## Aspartyl-phenylalanine

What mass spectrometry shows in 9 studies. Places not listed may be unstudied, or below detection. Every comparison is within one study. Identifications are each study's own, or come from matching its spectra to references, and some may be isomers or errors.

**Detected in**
- mother bulb (Corydalis yanhusuo): 1 study
- son bulb (Corydalis yanhusuo): 1 study
- fruit (Eriobotrya japonica): 1 study
- prostate (Homo sapiens): 1 study
- blood serum (Homo sapiens): 1 study
- feces (Homo sapiens): 1 study
- esophagus (Homo sapiens): 1 study
- cecal contents (Mus musculus with Bacteroides thetaiotaomicron): 1 study
- cecal contents (Mus musculus with Clostridium sporogenes): 1 study
- cecal contents (Mus musculus with Citrobacter portucalensis): 1 study
- feces (Mus musculus with Bacteroides thetaiotaomicron): 1 study
- feces (Mus musculus with Clostridium sporogenes): 1 study
- feces (Mus musculus with Citrobacter portucalensis): 1 study
- cecal contents (Mus musculus with Anaerostipes sp.): 1 study
- feces (Mus musculus with Anaerostipes sp.): 1 study
- blood serum (Mus musculus with Citrobacter portucalensis): 1 study
- urine (Mus musculus with Anaerostipes sp.): 1 study
- urine (Mus musculus with Citrobacter portucalensis): 1 study
- cecal contents (Mus musculus): 1 study
- feces (Mus musculus): 1 study
- urine (Mus musculus with Bacteroides thetaiotaomicron): 1 study
- urine (Mus musculus with Clostridium sporogenes): 1 study
- spleen (Mus musculus): 1 study
- white adipose tissue (Mus musculus): 1 study
- urine (Rattus norvegicus): 1 study

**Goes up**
- early stage ESCC tumour vs normal tissue, in esophageal mucosa tissue from people with or without esophageal squamous cell carcinoma: 2x (n=16)
- Bacteroides thetaiotaomicron mono-colonization vs germ-free, in feces of adult male Swiss Webster mice: 1.6x (n=4)

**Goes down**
- Citrobacter portucalensis mono-colonization vs germ-free, in cecal contents of adult male Swiss Webster mice: 39x (n=8)
- five-member bacterial community vs germ-free, in cecal contents of adult male Swiss Webster mice: 39x (n=9)
- six-member bacterial community vs germ-free, in cecal contents of adult male Swiss Webster mice: 33x (n=9)
- Citrobacter portucalensis mono-colonization vs germ-free, in feces of adult male Swiss Webster mice: 14x (n=8)
- six-member bacterial community vs germ-free, in feces of adult male Swiss Webster mice: 28x (n=3)